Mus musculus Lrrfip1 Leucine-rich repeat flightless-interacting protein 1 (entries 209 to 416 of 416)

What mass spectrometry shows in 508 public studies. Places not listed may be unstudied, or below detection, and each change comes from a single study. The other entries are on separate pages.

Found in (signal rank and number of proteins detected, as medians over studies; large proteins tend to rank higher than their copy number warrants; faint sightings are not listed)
- mammary xenograft tumor (Homo sapiens with Mus musculus)  #3500 of 8100 (1 study)
- sciatic nerve  #2900 of 5500 (2 studies, 2400 to 3300)
- immortalized macrophages  #2800 of 4900 (1 study)
- intestinal epithelial cells  #3400 of 7300 (1 study)
- kidney  #3100 of 5900 (16 studies, middle half 2500 to 3600)
- head  #3100 of 5800 (1 study)
- Paneth cells (Mus musculus with Salmonella enterica)  #2800 of 4600 (1 study)
- brain  #3300 of 6100 (15 studies, middle half 2700 to 3800)
- embryo  #3200 of 5700 (1 study)
- embryonic stem cells  #3100 of 4900 (9 studies, middle half 2700 to 3300)
- gastric epithelial cells  #2900 of 4400 (1 study)
- embryo head  #3800 of 7400 (1 study)
- spermatogonia  #3400 of 5900 (2 studies, 2000 to 4900)
- neocortex  #3300 of 5100 (1 study)
- CGR8 cells  #3600 of 6000 (1 study)
- Paneth cells  #3100 of 4600 (1 study)
- neuroblastoma tumor  #4400 of 8200 (2 studies, 2700 to 6000)
- spinal cord  #3500 of 5300 (2 studies, 2000 to 5100)
- hippocampal neurons  #4200 of 7300 (2 studies, 4000 to 4300)
- late 2-cell embryo  #3500 of 5200 (2 studies, 3400 to 3600)
- dorsal root ganglion  #4300 of 7600 (2 studies, 2600 to 6000)
- striatum  #4400 of 7800 (3 studies, 4300 to 5700)
- ovary  #4500 of 7900 (1 study)
- MIN6 cells  #4600 of 8300 (1 study)
- pancreatic islets  #3900 of 5900 (5 studies, 1800 to 4800)
- brain endothelial cells  #4400 of 7200 (1 study)
- cerebellum  #4400 of 6700 (2 studies, 4200 to 4600)
- NSC-34 cells  #4200 of 6300 (1 study)
- kidney tubules  #4600 of 6600 (1 study)

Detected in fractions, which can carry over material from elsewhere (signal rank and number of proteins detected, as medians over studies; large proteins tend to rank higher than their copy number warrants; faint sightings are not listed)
- embryonic fibroblasts, membranes  #380 of 3700 (1 study)
- 9091 pancreatic cancer cells, culture medium  #360 of 2700 (1 study)
- cytotoxic T cells, culture medium  #250 of 1000 (1 study)
- induced regulatory T cells, cell surface  #420 of 2400 (1 study)
- macrophages, ribosomes  #360 of 1400 (1 study)
- bone marrow, cytoplasm  #820 of 7300 (1 study)
- bone marrow neutrophils, neutrophil extracellular traps  #680 of 4600 (1 study)
- 8661 pancreatic cancer cells, culture medium  #520 of 2600 (1 study)
- lung, nuclear extract  #880 of 7400 (1 study)
- cancer-associated fibroblasts, culture medium  #650 of 3400 (1 study)
- MH-S cells, extracellular vesicles  #750 of 4300 (1 study)
- frontal cortex, synaptosomes  #650 of 3100 (1 study)
- liver, post-nuclear supernatant  #770 of 3800 (1 study)
- primary myoblasts, cytoplasm  #780 of 3800 (1 study)
- bone marrow neutrophils, neutrophil extracellular traps (Mus musculus with SFTS virus)  #870 of 4200 (1 study)
- liver, nuclear extract  #1100 of 6500 (1 study)
- J774 macrophages, light membranes  #790 of 3100 (1 study)
- C2C12 cells, cytoplasm  #1200 of 6900 (1 study)
- hepatic stellate cells, cytosol  #850 of 3100 (1 study)
- pancreatic cancer cells, culture medium  #810 of 2800 (1 study)
- embryonic stem cells, chromatin  #1500 of 7900 (1 study)
- kidney, nuclear extract  #1400 of 7200 (1 study)
- cerebral cortex, synaptoneurosomes  #1600 of 8600 (1 study)
- hippocampus, synaptosomes  #1400 of 4800 (1 study)
- bone marrow, membranes  #2100 of 8500 (1 study)
- gonadal white adipocytes, culture medium  #2000 of 6900 (1 study)

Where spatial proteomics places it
- cytoplasm  liver

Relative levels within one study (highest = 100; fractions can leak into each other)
- podocytes 100, mesangial cells 20, glomerular endothelial cells 13
- lung 100, spleen 85, thymus 66
- cultured microglia 100, BV-2 cells 57, microglia 21
- liver 100, kidney 62, brain 25
- large intestine 100, lung 92, small intestine 86, liver 81, down to brain 39
- paw skin 100, sciatic nerve 63, dorsal spinal cord 31, dorsal root ganglion 15
- fractions of neural stem cells: cytosol 100, whole 74, nucleus 45

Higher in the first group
- blastocyst vs full-grown oocyte — blastocysts from C57BL/6J female x PWK/PhJ male mice, cultured in vitro from 8-cell embryos vs full-grown oocytes of C57BL/6J female mice — 7.5x (n=2)
- Compound 27 Elovl1 inhibitor (7 days) vs vehicle — membrane fraction of bone marrow cells from INR leukemic mice co-cultured with bone marrow endothelial cells — 1.5x (n=3)
- germline Ucp1 knockout vs wild type — brown adipose tissue of adult mice — 1.5x (n=8)
- high-fat diet vs normal chow diet — interscapular brown adipose tissue of mice — 1.7x (n=4)
- wild-type C. rodentium-attached cells (6 dpi) vs uninfected — EpCAM+ colonic epithelial cells sorted from distal colon of C57BL/6 mice — 1.8x (n=3)
- CRM12 C. rodentium-attached cells (6 dpi) vs uninfected — EpCAM+ colonic epithelial cells sorted from distal colon of C57BL/6 mice — 1.5x (n=3)
- C. rodentium-attached vs non-attached cells, wild-type infection at 6 dpi — EpCAM+ colonic epithelial cells sorted from distal colon of C57BL/6 mice — 1.7x (n=3)
- C. rodentium-attached vs non-attached cells, CRM12 infection at 6 dpi — EpCAM+ colonic epithelial cells sorted from distal colon of C57BL/6 mice — 1.3x (n=3)
- Hpb infection (day 14) vs naive, in control mice — duodenum of adult MCPT5WT x ST2f/f littermate control mice — 1.9x (n=4)
- Hpb infection (day 14) vs naive, in mast cell ST2 cKO mice — duodenum of adult MCPT5Cre x ST2f/f mast cell ST2 conditional knockout mice — 1.8x (n=4)
- 72 h of epiblast-like cell induction vs untreated — mouse embryonic stem cells (E14TG2a) differentiated towards epiblast-like cells — 2.4x (n=4)
- serum/LIF steady state vs 2iL ground state — mouse E14Tg2a embryonic stem cells — quantified only in SL steady state (n=3)
- epiblast-like stem cells (72 h) vs 2iL ground state — mouse E14Tg2a embryonic stem cells — quantified only in EpiLSC (n=3)
- 2iL to serum/LIF for 3 days vs 2iL — mouse E14Tg2a embryonic stem cells — quantified only in SL day 3 (n=3)
- 2iL to serum/LIF for 7 days vs 2iL — mouse E14Tg2a embryonic stem cells — quantified only in SL day 7 (n=3)
- XO vs XX wild type — female 1.8 XX mouse embryonic stem cells — 2x (n=6)
- 8 weeks high-fat diet vs 8 weeks regular chow — epididymal visceral white adipose tissue of mice — 3.4x (n=5)
- 4 weeks high-fat diet then 4 weeks chow vs 8 weeks regular chow — epididymal visceral white adipose tissue of mice — 5.6x (n=5)
- 50 nM rapamycin (40 h) vs DMSO in Ctu1 knockout cells — mouse EPP2 pancreatic cancer cells with doxycycline-induced Cas9 — 1.6x (n=5)
- 50 nM rapamycin (40 h) vs DMSO in Elp3 knockout cells — mouse EPP2 pancreatic cancer cells with doxycycline-induced Cas9 — 1.5x (n=5)
- medium from Atg7 knockout adipocytes vs medium from wild type adipocytes, both on high-fat diet — medium conditioned for 24 h by gonadal white adipose tissue adipocytes from high-fat-diet-fed mice — 2.5x (n=4)
- Bud23 knockout (Mck-Cre) vs Cre-negative littermate control — hearts of 26-day-old Bud23 fl/fl mice — quantified only in Bud23 knockout (n=3)
- heterozygous Chchd10 mutant knock-in vs wild type — heart tissue of mice — 1.5x (n=4)
- AAV wild-type Rbm20 vs PBS, in wild-type mice — hearts of mice — 1.5x (n=4)
- day 4 neutrophils vs day 0 progenitors, control cells — neutrophils differentiated from mouse Hoxb8 cells for 4 days vs mouse Hoxb8 cell-derived progenitors, before differentiation — 2.7x (n=3)
- high-fat diet-induced obesity vs chow-fed control — inguinal white adipose tissue of adult male C57BL/6J mice — 1.9x (n=5)
- wild-type Citrobacter rodentium infection vs uninfected — intestinal epithelial cells isolated from the colon of mice — 1.7x (n=2)
- AML1-ETO-driven vs MLL-AF9-driven leukemia — leukemia stem cell-enriched GFP+Kit+ bone marrow cells from mice transplanted with LSK cells transduced with an oncogene — 1.6x (n=4)
- SEKI melanoma xenograft cachexia vs tumour-free controls, females — liver of BALB/c nude mice — 1.5x (n=2)
- SEKI melanoma xenograft cachexia vs tumour-free controls, males — liver of BALB/c nude mice — 1.6x (n=2)
- hepatocyte Tsc1 knockout vs wild type — livers of adult female mice after 24 h fasting — 1.3x (n=4)
- hepatocyte Tsc1 knockout with RagA GTP vs wild type — livers of adult female mice after 24 h fasting — 2x (n=4)
- hepatocyte-specific Atg7 knockout vs control — cytoplasmic fraction of livers from 3-month-old C57BL/6 mice — 2.1x
- hepatocyte Atg7 knockout with p62 S351A vs control — cytoplasmic fraction of livers from 3-month-old C57BL/6 mice — 1.5x
- LPS plus insulin vs saline control — lung of adult male C57BL/6 mice — quantified only in LPS + insulin (n=3)
- 8F mini-oocytes (day 21) vs in vivo fully grown oocytes — oocyte-like cells (mini-oocytes) induced in culture from mouse embryonic stem cells vs fully grown oocytes collected from ovaries of mice — 1.8x (n=3)
- P0 vs E17 — neocortex lysate of CD-1 mice — 1.7x (n=3)
- valinomycin vs vehicle — mouse NIH-3T3 fibroblasts — 1.7x (n=3)
- postnatal day 5 vs day 2 — oocytes isolated from mouse ovaries — 4.3x (n=6)
- treated vs untreated — proximal colon of mice — 1.6x (n=8)
- Pkp2 conditional knockout vs control — right ventricle of mice — 1.6x (n=5)
- high-fat diet, L-NAME and chronic hypoxia vs standard chow diet — right ventricle of adult mice — 1.6x (n=4)
- chronic hypoxia vs standard chow diet (normoxia) — right ventricle of adult mice — 1.6x (n=4)
- skin incision vs sham — skin of mice — 1.9x (n=3)
- imiquimod with vehicle gel vs vehicle gel only — back skin of adult mice — 1.5x (n=6)
- 4 weeks vs 1 week of age — spleen of C57BL/6J mice — 1.9x (n=10)

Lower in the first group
- trametinib plus nintedanib (3 days) vs untreated — secreted proteins in concentrated culture supernatant of mouse 9091 pancreatic cancer cells — 1.8x (n=3)
- trametinib plus nintedanib (7 days) vs untreated — secreted proteins in concentrated culture supernatant of mouse 9091 pancreatic cancer cells — 2.6x (n=3)
- angiotensin II infusion vs saline — aorta segments of adult male Ldlr-/- mice — 1.9x (n=48)
- activated vs naive — primary B cells from mouse lymph nodes — 1.7x (n=3)
- Zbed6 knockout vs wild type — C2C12 mouse myoblast cells — 1.8x
- oxaliplatin (50 uM, 48 h) vs vehicle — cultured dorsal root ganglion explants of adult wild-type mice — 2.7x (n=4)
- oxaliplatin (25 uM, 48 h) vs vehicle — cultured dorsal root ganglion explants of adult wild-type mice — 2.4x (n=4)
- CYLD-deficient vs wild-type, day 3 of reprogramming — mouse embryonic fibroblasts and early iPSC colonies during reprogramming with Yamanaka factors — 1.6x (n=3)
- CYLD-deficient vs wild-type, day 4 of reprogramming — mouse embryonic fibroblasts and early iPSC colonies during reprogramming with Yamanaka factors — 2.2x (n=3)
- 2i + LIF medium vs serum + LIF medium — 46C mouse embryonic stem cells — 2.5x (n=2)
- 48 h vs 0 h — mouse embryonic stem cell-derived gastruloids — 1.5x (n=3)
- differentiated enterocyte-like state (Wnt inhibition with IWP-2) vs crypt-like state (Wnt stimulation with CHIR99021) — mini-gut organoids grown from mouse Lgr5+ intestinal stem cells in Matrigel — 2x (n=3)
- differentiated (Wnt inhibition, IWP-2) vs crypt-like (Wnt stimulation, CHIR99021) — mini-gut organoids grown in Matrigel from mouse Lgr5+ intestinal stem cells — 2x (n=3)
- p62 T352A knock-in vs p62 wild type, both with hepatocyte Atg7 knockout — cytoplasmic fraction of livers from 3-month-old C57BL/6 mice — 1.7x
- postnatal day 15 vs day 10 — oocytes isolated from mouse ovaries — 2.9x (n=6)
- beta-cell Vps41 knockout vs floxed control — pancreatic islets of female mice — 1.8x (n=3)
- 24 h 2D culture of primary hepatocytes vs whole liver — primary hepatocytes isolated from liver of adult male C57BL/6NTac mice and 2D-cultured vs liver of adult male C57BL/6NTac mice — 2.6x (n=8)
- DMXAA (4 h) vs DMSO — serum-free conditioned medium of mouse RAW264.7 macrophage cells — 2.3x (n=3)
- zygotene vs leptotene spermatocytes — sorted male germ cells from mouse testis — 2.6x (n=3)

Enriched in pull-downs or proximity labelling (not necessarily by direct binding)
- PKA phospho-substrate antibody pull-down vs IgG control — anti-PKA phospho-substrate (RRXS/T) pull-downs from wild-type mouse brain — quantified only in PKA substrate IP (n=4)
- R3 peptide pull-down vs A3 control peptide pull-down — pull-downs with biotinylated peptides from sciatic nerve axoplasm of mice — quantified only in R3 peptide (n=3)

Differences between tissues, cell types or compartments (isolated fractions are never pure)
- kidney vs brain — Mus musculus — 2.5x higher (n=2)
- kidney vs liver, ZT7 — Mus musculus nuclear extract — 1.6x lower (n=3)
- abscess vs cortex, 4 days post infection — Mus musculus — 14x higher (n=3)
- liver vs brain — Mus musculus — 4x higher (n=2)
- lung vs kidney — Mus musculus — quantified only in lung (n=3)
- lung vs liver, ZT7 — Mus musculus nuclear extract — 1.7x higher (n=3)
- mesangial cells vs endothelial cells — Mus musculus — 1.6x higher (n=5)
- nucleus vs cytosol — mouse neural stem cells — 2.2x lower (n=4)
- podocytes vs endothelial cells — Mus musculus — 6.5x higher (n=5)

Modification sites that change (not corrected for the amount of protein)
- S16 phosphorylation (Q3UZ39): cisplatin (5 µM, 4 h) vs untreated — mouse embryonic stem cells grown in SILAC medium — 2.8x higher (n=6)
- S16 phosphorylation (Q3UZ39): day 3 vs day 1 after plating, wild-type Erk1 — mouse NIH3T3 cell clones stably expressing human Erk1 — 4.4x lower (n=3)
- S16 phosphorylation (Q3UZ39): day 3 vs day 1 after plating, Erk1 R84H — mouse NIH3T3 cell clones stably expressing human Erk1 — 1.7x lower (n=3)
- S284 phosphorylation (Q3UZ39): JAK2 V617F vs wild-type JAK2, both untreated — mouse Ba/F3 pro-B cells expressing JAK2 — 4.3x lower (n=4)
- S284 phosphorylation (Q3UZ39): ruxolitinib and EPO vs EPO alone, wild-type JAK2 — mouse Ba/F3 pro-B cells expressing JAK2 — 4.5x lower (n=4)
- S284 phosphorylation (Q3UZ39): MEK inhibitor vs DMSO — mouse Ba/F3 pro-B cells expressing JAK2 V617F — 3.9x lower (n=4)
- S302 phosphorylation (Q3UZ39): BCNU and auranofin (2 h) vs untreated, both stimulated with insulin — 3T3-L1 adipocytes differentiated in culture from fibroblasts — 1.8x higher (n=4)
- S302 phosphorylation (Q3UZ39): insulin stimulation vs no insulin, both untreated — 3T3-L1 adipocytes differentiated in culture from fibroblasts — quantified only in control insulin (n=4)
- S302 phosphorylation (Q3UZ39): insulin (100 nM, 10 min) vs no insulin, in control cells — mouse 3T3-L1 adipocytes differentiated in culture — 2.2x higher (n=6)
- S302 phosphorylation (Q3UZ39): insulin (100 nM, 10 min) vs no insulin, in dexamethasone-treated cells — mouse 3T3-L1 adipocytes differentiated in culture — 2.1x higher (n=4)
- S302 phosphorylation (Q3UZ39): insulin (100 nM, 10 min) vs no insulin, in MPQ-treated cells — mouse 3T3-L1 adipocytes differentiated in culture — 4.2x higher (n=4)
- S302 phosphorylation (Q3UZ39): insulin (100 nM, 10 min) vs no insulin, in antimycin A-treated cells — mouse 3T3-L1 adipocytes differentiated in culture — 2.8x higher (n=4); this study has 3 more such comparisons
- S302 phosphorylation (Q3UZ39): JAK2 V617F vs wild-type JAK2, both untreated — mouse Ba/F3 pro-B cells expressing JAK2 — 2.1x higher (n=4)
- S302 phosphorylation (Q3UZ39): EPO vs untreated, wild-type JAK2 — mouse Ba/F3 pro-B cells expressing JAK2 — 2.2x higher (n=4)
- S302 phosphorylation (Q3UZ39): ruxolitinib and EPO vs EPO alone, wild-type JAK2 — mouse Ba/F3 pro-B cells expressing JAK2 — 2.4x lower (n=4)
- S302 phosphorylation (Q3UZ39): quizartinib (24 h) vs untreated — mouse Ba/F3 cells expressing FLT3-ITD with the insertion in the juxtamembrane domain — 2.9x lower (n=4)
- S302 phosphorylation (Q3UZ39): quizartinib (24 h) vs untreated — mouse Ba/F3 cells expressing FLT3-ITD with the insertion in the tyrosine kinase domain — 4.3x lower (n=4)
- S302 phosphorylation (Q3UZ39): HBSS starvation (1 h) vs fed DMEM, in ULK1-re-expressing cells — ULK1/ULK2 double knockout mouse embryonic fibroblasts — 1.6x higher (n=5)
- S302 phosphorylation (Q3UZ39): 4OHT induction of cRAF-ErT2 (2 h) vs non-induced, both with DMSO — Erk1-knockout, Erk2-null mouse embryonic stem cells expressing analogue-sensitive Erk2 Q103A and inducible cRAF-ErT2 — 2.5x higher (n=3)
- S302 phosphorylation (Q3UZ39): 1-NM-PP1 vs DMSO pretreatment, both with 4OHT induction — Erk1-knockout, Erk2-null mouse embryonic stem cells expressing analogue-sensitive Erk2 Q103A and inducible cRAF-ErT2 — 2x lower (n=3)
- S302 phosphorylation (Q3UZ39): 32 °C vs 37 °C, both in 350 mOsm/l medium — quiescent primary lung fibroblasts from mice, grown to confluence in culture — 1.4x lower (n=2)
- S302 phosphorylation (Q3UZ39): BVD-523 vs no inhibitor, wild-type Erk1, day 3 — mouse NIH3T3 cell clones stably expressing human Erk1 — 3.5x lower (n=3)
- S302 phosphorylation (Q3UZ39): Fgfr2 lacking exon 18 overexpression vs GFP — mouse NMuMG mammary epithelial cells stably expressing the indicated construct — 2.3x higher (n=4)
- S302 phosphorylation (Q3UZ39): Fgfr2 lacking exon 18 vs full-length Fgfr2 — mouse NMuMG mammary epithelial cells stably expressing the indicated construct — 1.8x higher (n=4)
- S302 phosphorylation (Q3UZ39): Fgfr2 lacking exon 18 fused to Bicc1 vs full-length Fgfr2 fused to Bicc1 — mouse NMuMG mammary epithelial cells stably expressing the indicated construct — 1.6x higher (n=3)
- S501 phosphorylation (Q3UZ39): TNF vs untreated, both insulin-stimulated — mouse 3T3-L1 adipocytes differentiated in culture — 6.5x higher (n=4)
- S501 phosphorylation (Q3UZ39): dexamethasone vs untreated, both unstimulated — mouse 3T3-L1 adipocytes differentiated in culture — 4.6x lower (n=4)
- S501 phosphorylation (Q3UZ39): JAK2 V617F vs wild-type JAK2, both untreated — mouse Ba/F3 pro-B cells expressing JAK2 — 2x higher (n=4)
- S501 phosphorylation (Q3UZ39): HBSS starvation (1 h) vs fed DMEM, in ULK1-re-expressing cells — ULK1/ULK2 double knockout mouse embryonic fibroblasts — 1.7x higher (n=5)
- S501 phosphorylation (Q3UZ39): human ULK1 re-expression vs vector control, both starved in HBSS — ULK1/ULK2 double knockout mouse embryonic fibroblasts — 1.7x lower (n=5)
- S509 phosphorylation (Q3UZ39): TNF vs untreated, both insulin-stimulated — mouse 3T3-L1 adipocytes differentiated in culture — 5.6x higher (n=4)
- S509 phosphorylation (Q3UZ39): dexamethasone vs untreated, both unstimulated — mouse 3T3-L1 adipocytes differentiated in culture — 4.6x lower (n=4)
- S547 phosphorylation (Q3UZ39): chronic insulin vs untreated, both insulin-stimulated — mouse 3T3-L1 adipocytes differentiated in culture — 3.7x higher (n=4)
- S547 phosphorylation (Q3UZ39): dexamethasone vs untreated, both insulin-stimulated — mouse 3T3-L1 adipocytes differentiated in culture — 1.6x lower (n=4)
- S547 phosphorylation (Q3UZ39): TNF vs untreated, both insulin-stimulated — mouse 3T3-L1 adipocytes differentiated in culture — 2.2x higher (n=4)
- S547 phosphorylation (Q3UZ39): TNF vs untreated, both unstimulated — mouse 3T3-L1 adipocytes differentiated in culture — 2.1x higher (n=4)
- S547 phosphorylation (Q3UZ39): 450 mOsm/l medium vs 350 mOsm/l control, both at 37 °C — quiescent primary lung fibroblasts from mice, grown to confluence in culture — 1.9x lower (n=2)
- S547 phosphorylation (Q3UZ39): day 3 vs day 1 after plating, wild-type Erk1 — mouse NIH3T3 cell clones stably expressing human Erk1 — 4.6x lower (n=3)
- S547 phosphorylation (Q3UZ39): day 3 vs day 1 after plating, Erk1 R84H — mouse NIH3T3 cell clones stably expressing human Erk1 — 2.2x lower (n=3)
- S605 phosphorylation (Q3UZ39): JAK2 V617F vs wild-type JAK2, both untreated — mouse Ba/F3 pro-B cells expressing JAK2 — 2.7x lower (n=4)
- S605 phosphorylation (Q3UZ39): EPO vs untreated, wild-type JAK2 — mouse Ba/F3 pro-B cells expressing JAK2 — 4.1x lower (n=4)
- S605 phosphorylation (Q3UZ39): pilocarpine-induced status epilepticus vs mock treatment, both 24 h after, diazepam given to both — hippocampus of adult male C57BL/6N mice — 1.4x higher (n=4)
- S614 phosphorylation (Q3UZ39): chronic insulin vs untreated, both insulin-stimulated — mouse 3T3-L1 adipocytes differentiated in culture — 3.2x higher (n=4)
- S614 phosphorylation (Q3UZ39): TNF vs untreated, both insulin-stimulated — mouse 3T3-L1 adipocytes differentiated in culture — 3.9x higher (n=4)
- S614 phosphorylation (Q3UZ39): TNF vs untreated, both unstimulated — mouse 3T3-L1 adipocytes differentiated in culture — 4.2x higher (n=4)
- S614 phosphorylation (Q3UZ39): Ybx1 shRNA knockdown vs non-targeting shRNA — mouse Ba/F3 pro-B cells expressing JAK2 V617F — 4.4x lower (n=4)
- S614 phosphorylation (Q3UZ39): HBSS starvation (1 h) vs fed DMEM, in ULK1-re-expressing cells — ULK1/ULK2 double knockout mouse embryonic fibroblasts — 1.6x lower (n=5)
- S614 phosphorylation (Q3UZ39): long-acting glucagon analogue vs vehicle, chow diet — liver of mice — 12x higher (n=4)
- S614 phosphorylation (Q3UZ39): long-acting glucagon analogue vs vehicle, wild type on high-fat diet — liver of mice — 12x higher (n=4)
- S614 phosphorylation (Q3UZ39): 450 mOsm/l medium vs 350 mOsm/l control, both at 37 °C — quiescent primary lung fibroblasts from mice, grown to confluence in culture — 1.4x higher (n=2)
- S614 phosphorylation (Q3UZ39): 32 °C vs 37 °C, both in 350 mOsm/l medium — quiescent primary lung fibroblasts from mice, grown to confluence in culture — 1.6x higher (n=2)
- S614 phosphorylation (Q3UZ39): Fgfr2 lacking exon 18 overexpression vs GFP — mouse NMuMG mammary epithelial cells stably expressing the indicated construct — 1.7x higher (n=4)
- S614 phosphorylation (Q3UZ39): Fgfr2 lacking exon 18 vs full-length Fgfr2 — mouse NMuMG mammary epithelial cells stably expressing the indicated construct — 1.7x higher (n=4)
- S649 phosphorylation (Q3UZ39): quizartinib (24 h) vs untreated — mouse Ba/F3 cells expressing FLT3-ITD with the insertion in the juxtamembrane domain — 2.8x lower (n=4)
- S649 phosphorylation (Q3UZ39): quizartinib (24 h) vs untreated — mouse Ba/F3 cells expressing FLT3-ITD with the insertion in the tyrosine kinase domain — 2.8x lower (n=4)
- S649 phosphorylation (Q3UZ39): HBSS starvation (1 h) vs fed DMEM, in ULK1-re-expressing cells — ULK1/ULK2 double knockout mouse embryonic fibroblasts — 1.6x higher (n=5)
- S649 phosphorylation (Q3UZ39): p38a deletion (4-hydroxytamoxifen) vs ethanol vehicle — mouse mammary tumour cells with a conditional p38a (Mapk14) allele, SILAC-labelled cultures, phosphopeptide-enriched — 2.4x higher (n=7)
- S649 phosphorylation (Q3UZ39): day 3 vs day 1 after plating, Erk1 R84H — mouse NIH3T3 cell clones stably expressing human Erk1 — 2.1x higher (n=3)
- S83 phosphorylation (Q3UZ39): insulin (100 nM, 10 min) vs no insulin, in dexamethasone-treated cells — mouse 3T3-L1 adipocytes differentiated in culture — 2.1x lower (n=4)
- S83 phosphorylation (Q3UZ39): dexamethasone vs untreated, both unstimulated — mouse 3T3-L1 adipocytes differentiated in culture — 1.9x higher (n=4)
- S84 phosphorylation (Q3UZ39): insulin (100 nM, 10 min) vs no insulin, in control cells — mouse 3T3-L1 adipocytes differentiated in culture — 4.1x lower (n=6)
- S84 phosphorylation (Q3UZ39): insulin (100 nM, 10 min) vs no insulin, in TNF-treated cells — mouse 3T3-L1 adipocytes differentiated in culture — 2.7x lower (n=4)
- S84 phosphorylation (Q3UZ39): insulin (100 nM, 10 min) vs no insulin, in MPQ-treated cells — mouse 3T3-L1 adipocytes differentiated in culture — 3.5x lower (n=4)
- S84 phosphorylation (Q3UZ39): insulin (100 nM, 10 min) vs no insulin, in antimycin A-treated cells — mouse 3T3-L1 adipocytes differentiated in culture — 2.7x lower (n=4); this study has 2 more such comparisons
- S88 phosphorylation (Q3UZ39): insulin stimulation vs no insulin, both untreated — 3T3-L1 adipocytes differentiated in culture from fibroblasts — 1.6x lower (n=4)
- S88 phosphorylation (Q3UZ39): chronic insulin vs untreated, both insulin-stimulated — mouse 3T3-L1 adipocytes differentiated in culture — 2.9x higher (n=4)
- S88 phosphorylation (Q3UZ39): TNF vs untreated, both insulin-stimulated — mouse 3T3-L1 adipocytes differentiated in culture — 2.1x higher (n=4)
- T525 phosphorylation (Q3UZ39): chronic insulin vs untreated, both insulin-stimulated — mouse 3T3-L1 adipocytes differentiated in culture — 2.9x higher (n=4)
- T525 phosphorylation (Q3UZ39): human ULK1 re-expression vs vector control, both starved in HBSS — ULK1/ULK2 double knockout mouse embryonic fibroblasts — 1.7x lower (n=5)